Mapkapk3, MAP kinase-activated protein kinase 3, Rattus norvegicus [Q66H84]

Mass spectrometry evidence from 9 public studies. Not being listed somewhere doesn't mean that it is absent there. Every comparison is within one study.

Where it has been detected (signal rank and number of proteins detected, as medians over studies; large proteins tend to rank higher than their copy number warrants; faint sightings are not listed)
- NR8383 cells; #1500 of 6000 (1 study)
- skeletal muscle; #1000 of 1700 (1 study)
- PC12 cells; #1100 of 1900 (1 study)
- INS-1 832/13 cells; #1500 of 3200 (1 study)
- muscle; #1000 of 1400 (1 study)
- heart; #1400 of 2000 (3 studies, 1300 to 4000)
- spleen; #1600 of 2600 (1 study)
- lung; #3000 of 6400 (2 studies, 1800 to 4300)
- kidney; #3500 of 7300 (3 studies, 1900 to 3900)

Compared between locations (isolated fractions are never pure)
- Rattus norvegicus; skeletal muscle vs liver, both fresh frozen: 2.8x higher (n=4)